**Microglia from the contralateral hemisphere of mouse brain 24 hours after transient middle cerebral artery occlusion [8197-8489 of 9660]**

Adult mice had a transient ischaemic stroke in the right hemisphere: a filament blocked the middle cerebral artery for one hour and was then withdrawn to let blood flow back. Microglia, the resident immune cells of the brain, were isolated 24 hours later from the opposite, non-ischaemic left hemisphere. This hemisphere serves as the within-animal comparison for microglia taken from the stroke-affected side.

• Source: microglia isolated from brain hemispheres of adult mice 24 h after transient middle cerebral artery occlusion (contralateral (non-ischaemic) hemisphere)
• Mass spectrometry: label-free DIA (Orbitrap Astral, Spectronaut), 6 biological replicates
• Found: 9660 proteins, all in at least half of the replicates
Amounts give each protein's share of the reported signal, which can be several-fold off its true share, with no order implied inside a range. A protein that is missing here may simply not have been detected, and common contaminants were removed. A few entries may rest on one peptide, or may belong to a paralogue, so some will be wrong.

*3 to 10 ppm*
Abca3 (Phospholipid-transporting ATPase ABCA3); Acacb (Acetyl-CoA carboxylase 2); Adcy5 (Adenylate cyclase type 5); Ahdc1 (Transcription factor Gibbin); Alas1 (5-aminolevulinate synthase, non-specific, mitochondrial); Amz2 (Archaemetzincin-2); Ankrd10 (Ankyrin repeat domain-containing protein 10); Aoah (Acyloxyacyl hydrolase); Armc6 (Armadillo repeat-containing protein 6); Ascc2 (Activating signal cointegrator 1 complex subunit 2); Atg2b (Autophagy-related protein 2 homolog B); Atg9a (Autophagy-related protein 9A); Atp6v0d2 (V-type proton ATPase subunit d 2); Bcat1 (Branched-chain-amino-acid aminotransferase, cytosolic); Cadps2 (Calcium-dependent secretion activator 2); Ccdc39 (Coiled-coil domain-containing protein 39); Ccdc92 (Coiled-coil domain-containing protein 92); Cibar1 (CBY1-interacting BAR domain-containing protein 1); Clec7a (C-type lectin domain family 7 member A); Clk1 (Dual specificity protein kinase CLK1); Cntnap5a (Contactin-associated protein like 5-1); Coq3 (Ubiquinone biosynthesis O-methyltransferase, mitochondrial); Cstpp1 (Centriolar satellite-associated tubulin polyglutamylase complex regulator 1); Cyp4v2 (Cytochrome P450 4V2); D17h6s53e (Uncharacterized protein C6orf47 homolog); Dcaf13 (DDB1- and CUL4-associated factor 13).
Dgcr6 (Protein DGCR6); Dnajc12 (DnaJ homolog subfamily C member 12); Dusp23 (Dual specificity protein phosphatase 23); Dusp6 (Dual specificity protein phosphatase 6); Ecd (Protein ecdysoneless homolog); Edem1 (ER degradation-enhancing alpha-mannosidase-like protein 1); Efemp2 (EGF-containing fibulin-like extracellular matrix protein 2); Ehhadh (Peroxisomal bifunctional enzyme); Epc2 (Enhancer of polycomb homolog 2); Epha5 (Ephrin type-A receptor 5); Esrra (Steroid hormone receptor ERR1); Fam241a (Uncharacterized protein FAM241A); Fam241b (Protein FAM241B); Fbxl15 (F-box/LRR-repeat protein 15); Fitm2 (Acyl-coenzyme A diphosphatase FITM2); Fkbp11 (Peptidyl-prolyl cis-trans isomerase FKBP11); Fkbpl (FK506-binding protein-like); Fosl2 (Fos-related antigen 2); Fyn (Tyrosine-protein kinase Fyn); Fzr1 (Fizzy-related protein homolog); Ggt7 (Glutathione hydrolase 7); Gins4 (DNA replication complex GINS protein SLD5); Gpatch3 (G patch domain-containing protein 3); Grk6 (G protein-coupled receptor kinase 6); Ift20 (Intraflagellar transport protein 20 homolog); Ildr2 (Immunoglobulin-like domain-containing receptor 2).
Ints15 (Integrator complex subunit 15); Ip6k1 (Inositol hexakisphosphate kinase 1); Itprip (Inositol 1,4,5-trisphosphate receptor-interacting protein); Jph3 (Junctophilin-3); Kdm2b (Lysine-specific demethylase 2B); Kdm6a (Lysine-specific demethylase 6A); Lama3 (Laminin subunit alpha-3); Lmod1 (Leiomodin-1); Lrrc41 (Leucine-rich repeat-containing protein 41); Lsm5 (U6 snRNA-associated Sm-like protein LSm5); Luzp2 (Leucine zipper protein 2); Lyrm7 (Complex III assembly factor LYRM7); Map2k7 (Dual specificity mitogen-activated protein kinase kinase 7); Mblac1 (Metallo-beta-lactamase domain-containing protein 1); Mettl17 (Ribosome assembly protein METTL17, mitochondrial); Mki67 (Proliferation marker protein Ki-67); Mme (Neprilysin); Mmp16 (Matrix metalloproteinase-16); Mtf2 (Metal-response element-binding transcription factor 2); Nrxn1 (Neurexin-1); Nudt8 (Mitochondrial coenzyme A diphosphatase NUDT8); Obsl1 (Obscurin-like protein 1); Orc5 (Origin recognition complex subunit 5); Osbpl3 (Oxysterol-binding protein-related protein 3); Pdxp (Chronophin); Peli2 (E3 ubiquitin-protein ligase pellino homolog 2).
Phospho2 (Pyridoxal phosphate phosphatase PHOSPHO2); Polk (DNA polymerase kappa); Ppp1r13l (RelA-associated inhibitor); Prmt6 (Protein arginine N-methyltransferase 6); Ptprn2 (Receptor-type tyrosine-protein phosphatase N2); Q0VG49 (Uncharacterized protein C15orf61 homolog); Rap1gap (Rap1 GTPase-activating protein 1); Reep1 (Receptor expression-enhancing protein 1); rp9 (Retinitis pigmentosa 9 protein homolog); Rrad (GTP-binding protein RAD); Rrp8 (Ribosomal RNA-processing protein 8); Sestd1 (SEC14 domain and spectrin repeat-containing protein 1); Slc29a1 (Equilibrative nucleoside transporter 1); Slc2a13 (Proton myo-inositol cotransporter); Slc36a1 (Proton-coupled amino acid transporter 1); Slc46a3 (Lysosomal proton-coupled steroid conjugate and bile acid symporter SLC46A3); Slc52a3 (Solute carrier family 52, riboflavin transporter, member 3); Srfbp1 (Serum response factor-binding protein 1); Syt3 (Synaptotagmin-3); Tango6 (Transport and Golgi organization protein 6 homolog); Thap12 (52 kDa repressor of the inhibitor of the protein kinase); Tulp3 (Tubby-related protein 3); Usp46 (Ubiquitin carboxyl-terminal hydrolase 46); Wwp2 (NEDD4-like E3 ubiquitin-protein ligase WWP2); Zbtb18 (Zinc finger and BTB domain-containing protein 18); Znf131 (Zinc finger protein 131).
Znf865 (Zinc finger protein 865).

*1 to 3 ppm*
Adam23 (Disintegrin and metalloproteinase domain-containing protein 23); Adcy4 (Adenylate cyclase type 4); Aebp2 (Zinc finger protein AEBP2); Agmo (Alkylglycerol monooxygenase); Angptl2 (Angiopoietin-related protein 2); Ankrd28 (Serine/threonine-protein phosphatase 6 regulatory ankyrin repeat subunit A); Ankrd49 (Ankyrin repeat domain-containing protein 49); Ap4e1 (AP-4 complex subunit epsilon-1); Apba1 (Amyloid-beta A4 precursor protein-binding family A member 1); Arhgap35 (Rho GTPase-activating protein 35); Arnt2 (Aryl hydrocarbon receptor nuclear translocator 2); Asb7 (Ankyrin repeat and SOCS box protein 7); Asxl1 (Polycomb group protein ASXL1); Atg14 (Beclin 1-associated autophagy-related key regulator); B3galt5 (Beta-1,3-galactosyltransferase 5); B4galt4 (Beta-1,4-galactosyltransferase 4); Bank1 (B-cell scaffold protein with ankyrin repeats); Bbs1 (BBSome complex member BBS1); Ca13 (Carbonic anhydrase 13); Cacng8 (Voltage-dependent calcium channel gamma-8 subunit); Capn3 (Calpain-3); Castor1 (Cytosolic arginine sensor for mTORC1 subunit 1); Cblb (E3 ubiquitin-protein ligase CBL-B); Ccdc85b (Coiled-coil domain-containing protein 85B); Ccnc (Cyclin-C); Cd22 (B-cell receptor CD22); Cdan1 (Codanin-1); Cdh11 (Cadherin-11); Cdk1 (Cyclin-dependent kinase 1).
Cebpd (CCAAT/enhancer-binding protein delta); Celsr2 (Cadherin EGF LAG seven-pass G-type receptor 2); Chka (Choline kinase alpha); Chml (Rab proteins geranylgeranyltransferase component A 2); Clcn6 (H(+)/Cl(-) exchange transporter 6); Cmbl (Carboxymethylenebutenolidase homolog); Cptp (Ceramide-1-phosphate transfer protein); Cry2 (Cryptochrome-2); Ddb2 (DNA damage-binding protein 2); Ddx49 (Probable ATP-dependent RNA helicase DDX49); Dhrsx (Polyprenol dehydrogenase); Dhx34 (Probable ATP-dependent RNA helicase DHX34); Dhx8 (ATP-dependent RNA helicase DHX8); Dip2a (Disco-interacting protein 2 homolog A); Dnai4 (Dynein axonemal intermediate chain 4); Dusp7 (Dual specificity protein phosphatase 7); Dynlt2b (Dynein light chain Tctex-type protein 2B); Entpd4 (Ectonucleoside triphosphate diphosphohydrolase 4); Entpd7 (Ectonucleoside triphosphate diphosphohydrolase 7); Ephb4 (Ephrin type-B receptor 4); Fam114a1 (Protein Noxp20); Fam89b (Leucine repeat adapter protein 25); Fcgr4 (Low affinity immunoglobulin gamma Fc region receptor III-A); Fchsd1 (F-BAR and double SH3 domains protein 1); Fdft1 (Squalene synthase); Fgfr1 (Fibroblast growth factor receptor 1); Gimap8 (GTPase IMAP family member 8); Gnb5 (Guanine nucleotide-binding protein subunit beta-5); Gpc1 (Glypican-1).
Gria2 (Glutamate receptor 2); Gucy1a1 (Guanylate cyclase soluble subunit alpha-1); Haus5 (HAUS augmin-like complex subunit 5); Hif1an (Hypoxia-inducible factor 1-alpha inhibitor); Ift88 (Intraflagellar transport protein 88 homolog); Iftap (Intraflagellar transport-associated protein); Ikbip (Inhibitor of nuclear factor kappa-B kinase-interacting protein); Il12b (Interleukin-12 subunit beta); Il1a (Interleukin-1 alpha); Il34 (Interleukin-34); Inpp5f (Phosphatidylinositide phosphatase SAC2); Irak3 (Interleukin-1 receptor-associated kinase 3); Isg20l2 (Interferon-stimulated 20 kDa exonuclease-like 2); Kcna2 (Potassium voltage-gated channel subfamily A member 2); Kctd1 (BTB/POZ domain-containing protein KCTD1); Kdm8 (Bifunctional peptidase and arginyl-hydroxylase JMJD5); Kif5c (Kinesin heavy chain isoform 5C); Kmt2a (Histone-lysine N-methyltransferase 2A); Lin7b (Protein lin-7 homolog B); Lpar1 (Lysophosphatidic acid receptor 1); Lrrc8d (Volume-regulated anion channel subunit LRRC8D); Lrrc9 (Leucine-rich repeat-containing protein 9); Lrrcc1 (Leucine-rich repeat and coiled-coil domain-containing protein 1); Ltbp1 (Latent-transforming growth factor beta-binding protein 1); Ly6g6c (Lymphocyte antigen 6 complex locus protein G6c); Lyst (Lysosomal-trafficking regulator); Mad2l2 (Mitotic spindle assembly checkpoint protein MAD2B); Magix (PDZ domain-containing protein MAGIX); Mapk12 (Mitogen-activated protein kinase 12).
Mcoln1 (Mucolipin-1); Med7 (Mediator of RNA polymerase II transcription subunit 7); Mgrn1 (E3 ubiquitin-protein ligase MGRN1); Milr1 (Allergin-1); Mkln1 (Muskelin); Mlh1 (DNA mismatch repair protein Mlh1); Mrm1 (rRNA methyltransferase 1, mitochondrial); Mrpl15 (Large ribosomal subunit protein uL15m); Msantd2 (Myb/SANT-like DNA-binding domain-containing protein 2); Mtfmt (Methionyl-tRNA formyltransferase, mitochondrial); Mxra8 (Matrix remodeling-associated protein 8); Myrip (Rab effector MyRIP); Nap1l5 (Nucleosome assembly protein 1-like 5); Neo1 (Neogenin); Nepro (Nucleolus and neural progenitor protein); Nfkbiz (NF-kappa-B inhibitor zeta); Nob1 (RNA-binding protein NOB1); Nrcam (Neuronal cell adhesion molecule); Nsa2 (Ribosome biogenesis protein NSA2 homolog); Nsun5 (28S rRNA (cytosine-C(5))-methyltransferase); Nuak1 (NUAK family SNF1-like kinase 1); ODAD3 (Outer dynein arm-docking complex subunit 3); Orai3 (Protein orai-3); Orm2 (Alpha-1-acid glycoprotein 2); Otor (Otoraplin); P2ry6 (P2Y purinoceptor 6); P3h2 (Prolyl 3-hydroxylase 2); Pam (Peptidyl-glycine alpha-amidating monooxygenase); Pan2 (PAN2-PAN3 deadenylation complex catalytic subunit Pan2).
Patj (InaD-like protein); Pbx3 (Pre-B-cell leukemia transcription factor 3); Pcgf5 (Polycomb group RING finger protein 5); Pex10 (Peroxisome biogenesis factor 10); Phf12 (PHD finger protein 12); Phkg1 (Phosphorylase b kinase gamma catalytic chain, skeletal muscle/heart isoform); Plscr4 (Phospholipid scramblase 4); Plxnb3 (Plexin-B3); Polr3g (DNA-directed RNA polymerase III subunit RPC7); Polr3k (DNA-directed RNA polymerase III subunit RPC10); Ppan (Suppressor of SWI4 1 homolog); Ppp1r16a (Protein phosphatase 1 regulatory subunit 16A); Prkcq (Protein kinase C theta type); Prkd3 (Serine/threonine-protein kinase D3); Prmt3 (Protein arginine N-methyltransferase 3); Pstk (L-seryl-tRNA(Sec) kinase); Ptprs (Receptor-type tyrosine-protein phosphatase S); Q3U6N9 (UPF0488 protein C8orf33 homolog); Rabepk (Rab9 effector protein with kelch motifs); Rabl2 (Rab-like protein 2A); Rai1 (Retinoic acid-induced protein 1); Rbm12b1 (RNA-binding protein 12B-A); Rbm43 (RNA-binding protein 43); Rgs2 (Regulator of G-protein signaling 2); Rimbp2 (RIMS-binding protein 2); Rit1 (GTP-binding protein Rit1); Robo4 (Roundabout homolog 4); Rpf1 (Ribosome production factor 1); Rspry1 (RING finger and SPRY domain-containing protein 1).
Samsn1 (SAM domain-containing protein SAMSN-1); Sclt1 (Sodium channel and clathrin linker 1); Sec14l1 (SEC14-like protein 1); Sec14l4 (SEC14-like protein 4); Sh3gl3 (Endophilin-A3); Sin3b (Paired amphipathic helix protein Sin3b); Slamf6 (SLAM family member 6); Slc15a3 (Solute carrier family 15 member 3); Slc16a3 (Monocarboxylate transporter 4); Slc22a6 (Solute carrier family 22 member 6); Slc25a16 (Solute carrier family 25 member 16); Slc39a6 (Zinc transporter ZIP6); Slco1a5 (Solute carrier organic anion transporter family member 1A5); Smagp (Small cell adhesion glycoprotein); Smarcad1 (SWI/SNF-related matrix-associated actin-dependent regulator of chromatin subfamily A containing DEAD/H box 1); Smg6 (Telomerase-binding protein EST1A); Smim14 (Small integral membrane protein 14); Smim7 (Small integral membrane protein 7); Smurf2 (E3 ubiquitin-protein ligase SMURF2); Snip1 (Smad nuclear-interacting protein 1); Spats2 (Spermatogenesis-associated serine-rich protein 2); Ssh1 (Protein phosphatase Slingshot homolog 1); Tasp1 (Threonine aspartase 1); Tbc1d7 (TBC1 domain family member 7); Tbxa2r (Thromboxane A2 receptor); Telo2 (Telomere length regulation protein TEL2 homolog); Tex10 (Testis-expressed protein 10); Tmem126b (Complex I assembly factor TMEM126B, mitochondrial); Tmem50b (Transmembrane protein 50B).
Tnrc6a (Trinucleotide repeat-containing gene 6A protein); Tprn (Taperin); Traf5 (TNF receptor-associated factor 5); Trpm7 (Transient receptor potential cation channel subfamily M member 7); Tspan2 (Tetraspanin-2); Ttl (Tubulin--tyrosine ligase); Txndc11 (Thioredoxin domain-containing protein 11); Ubxn8 (UBX domain-containing protein 8); Usb1 (U6 snRNA phosphodiesterase 1); Vps13b (Intermembrane lipid transfer protein VPS13B); Yaf2 (YY1-associated factor 2); Zbp1 (Z-DNA-binding protein 1); Zbtb17 (Zinc finger and BTB domain-containing protein 17); Znf271 (Zinc finger protein 271).